**nuoG NADH-quinone oxidoreductase subunit G in Pseudomonas aeruginosa [Q9I0J6]**

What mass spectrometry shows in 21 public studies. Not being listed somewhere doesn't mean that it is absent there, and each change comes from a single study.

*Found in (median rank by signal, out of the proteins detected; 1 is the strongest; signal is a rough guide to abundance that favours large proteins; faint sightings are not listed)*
- cultured cells (Pseudomonas aeruginosa with Pseudomonas phage WCHPA-P1) | rank 150 of 3400 (1 study)
- pellicle biofilm | rank 210 of 1800 (1 study)
- cultured cells | rank 270 of 2700 (17 studies, middle half 180 to 360)
- cultured cells (Pseudomonas aeruginosa with Pseudomonas phage phiKZ) | rank 300 of 3000 (2 studies, 180 to 430)
- intracellular in epithelial cells (Pseudomonas aeruginosa with Homo sapiens) | rank 520 of 4200 (1 study)

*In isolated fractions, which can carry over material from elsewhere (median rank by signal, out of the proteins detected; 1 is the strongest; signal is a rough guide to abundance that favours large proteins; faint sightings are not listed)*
- cultured cells, membranes | rank 170 of 3600 (1 study)
- cultured cells, soluble fraction | rank 640 of 2200 (1 study)

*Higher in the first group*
- Pseudomonas aeruginosa clinical isolate LESB58 grown in cation-adjusted Mueller-Hinton broth; carbenicillin (4 h) vs untreated 4 h control: 1.5x (n=4)